Trypanosoma cruzi TCDM_01553 Carboxypeptidase

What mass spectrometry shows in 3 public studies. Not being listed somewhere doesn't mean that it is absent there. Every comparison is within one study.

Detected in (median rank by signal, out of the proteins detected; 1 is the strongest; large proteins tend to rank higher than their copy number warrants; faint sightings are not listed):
cultured cells: #120 of 3200 (3 studies, 68 to 200)
cultured cells (Trypanosoma cruzi with Rattus norvegicus): #170 of 3100 (1 study)

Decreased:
cell-derived trypomastigotes vs epimastigotes [Trypanosoma cruzi Sylvio X10 cell culture-derived trypomastigotes from infected H9-C2 cardiomyocyte cultures vs Trypanosoma cruzi Sylvio X10 epimastigotes from axenic culture]: 1.5x (n=4)